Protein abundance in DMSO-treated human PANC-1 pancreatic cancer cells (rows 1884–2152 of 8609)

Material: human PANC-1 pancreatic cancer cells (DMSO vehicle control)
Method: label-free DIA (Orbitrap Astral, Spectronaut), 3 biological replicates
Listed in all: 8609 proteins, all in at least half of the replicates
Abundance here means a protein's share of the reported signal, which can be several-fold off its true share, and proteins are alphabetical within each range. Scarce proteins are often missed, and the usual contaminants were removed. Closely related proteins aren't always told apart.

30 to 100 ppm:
AASDHPPT
ABCC1
ABI2
ABLIM1
ABRACL
ACAA1
ACBD3
ACTR10
ADISSP
ADPRS
AHCYL2
AK3
AKT1S1
ALDH2
ALDH4A1
ALG13
AMPD2
ANXA13
AP1M1
APOE
ARFIP1
ARHGEF1
ARL2
ASF1B
ATAD1
ATL2
ATP5PB
ATP6V1C1
ATXN10
AURKA
BAZ1B
BRI3BP
C5orf22
C9orf78
CAMK2D
CCNB1
CDK7
CEP131
CEP43
CHCHD3
CHD3
CHD7
CHID1
CIAO1
CIP2A
CLNS1A
CNOT1
CNOT3
COPE
COPS6
COX6B1
COX7C
CUL4B
DCK
DDX42
DNAAF5
DNAH1
DNAJB6
DNAJC2
DNM3
DRAP1
EIF2B1
EIF2B5
ELOVL1
ELP1
ENAH
EPN1
EPS15
ERGIC3
ERI3
EXOSC10
FAM114A2
FAM120A
FBXL18
FLYWCH2
FTSJ3
GABARAPL1
GALK1
GATAD2B
GBE1
GEMIN5
GMPR2
GPHN
GTF2F1
HARS2
HECTD1
HERC1
HMBS
HMOX1
HMOX2
HSPA14
IKBIP
IRF2BP2
ISYNA1
ITPRID2
KIF11
KIF15
KIF4A
KLC1
L3HYPDH
LIMS1
LPP
LSM4
LTV1
MAD2L1
MAP3K20
MAPK15
MAPK8
MAVS
MCCC2
MLH1
MMS19
MORF4L1
MOV10
MPDU1
MPP1
MRI1
MRPL1
MRPL15
MRPL20
MRPL22
MRPL23
MRPL24
MRPL50
MRPL53
MRPS12
MRPS2
MRTFB
MSH6
NAPG
NARS2
NCOA5
NDRG3
NDUFA5
NDUFB10
NDUFV1
NDUFV2
NFIC
NID1
NIP7
NOL3
NOL7
NQO2
NUCB2
NUDT11
NUFIP2
NUP153
NUP155
NUP43
NUP93
OPA1
OTUD6B
P3H1
PALS1
PAPSS2
PARVB
PBK
PDE5A
PDIA5
PDLIM5
PEX19
PITRM1
PKN2
PODXL
POGLUT1
POGLUT3
POLDIP2
POLR1E
POLR2E
PPIG
PPM1A
PPP1R18
PPP1R7
PQBP1
PRC1
PRIM1
PRKAR1B
PRKRA
PRP4K
PRPF31
PRPSAP1
PRR14L
PRRC2A
PSMA6
PSME3
PTGR1
PTP4A2
PTPN12
PURA
RAB21
RAB32
RAB35
RAB6A
RABEP1
RABGGTA
RABGGTB
RAE1
RBBP9
RFC3
RFC4
RPP30
RPRD1B
RPS6KA3
RRP15
RRP9
RSF1
RUFY1
S100A16
SCFD1
SEH1L
SENP3
SERPINB8
SGPL1
SH3GL1
SH3GLB1
SH3PXD2B
SHC1
SLC12A7
SLC25A13
SLC25A24
SLC25A4
SLC35A4
SLX9
SMARCA1
SMARCA5
SMC3
SMCHD1
SOAT1
SON
SPAG7
SRA1
SRFBP1
SRPRA
STAM2
SUB1
SYAP1
SZRD1
TAPBP
TBC1D13
TBL2
TBRG4
THOC2
THOC3
TMEM126A
TMEM41B
TMX3
TOMM70
TP53RK
TRAPPC8
TRIM47
TXN2
UBE2T
UBQLN1
UFL1
UQCRQ
USP8
USP9X
UTP15
UTP3
VAMP2
VPS26B
VTA1
WASF2
WBP2
WDR26
WDR36
XPO4
ZC3HAV1L
ZNF326